gdi1 Probable secretory pathway GDP dissociation inhibitor 1 in Schizosaccharomyces pombe

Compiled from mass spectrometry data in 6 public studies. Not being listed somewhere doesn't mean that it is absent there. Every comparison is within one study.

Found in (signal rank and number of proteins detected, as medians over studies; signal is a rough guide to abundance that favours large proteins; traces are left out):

  cultured cells	rank 670 of 1800 (4 studies, 610 to 690)

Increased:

  fission yeast p41-nmt1:slp1 cells grown in EMM; thiamine (6 h, slp1 repression) vs 0 h: 1.5x (n=4)
  Schizosaccharomyces pombe whole-cell lysates; phosphate-free medium for 4 h vs before starvation: 1.5x
  Schizosaccharomyces pombe whole-cell lysates; phosphate-free medium for 8 h vs before starvation: 2x
  Schizosaccharomyces pombe whole-cell lysates; phosphate-free medium for 12 h vs before starvation: 2.2x
  Schizosaccharomyces pombe whole-cell lysates; phosphate-free medium for 24 h vs before starvation: 2.3x
  culture medium of Schizosaccharomyces pombe cells grown in defined synthetic medium for 12 h; phosphate starvation for 12 h vs phosphate-replete medium: 7.2x (n=3)